vitamin K epoxide reductase complex subunit 1 isoform X2 (XP_020942062) in Sus scrofa

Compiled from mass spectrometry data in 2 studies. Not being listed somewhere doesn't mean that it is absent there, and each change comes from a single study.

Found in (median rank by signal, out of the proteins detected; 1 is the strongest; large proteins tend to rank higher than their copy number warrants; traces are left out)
- liver | no. 610 of 1500 (1 study)
- adenohypophysis | no. 1100 of 2600 (1 study)

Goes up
- adenohypophysis of 6-month-old pigs; GHR knockout vs wild type: 1.8x (n=4)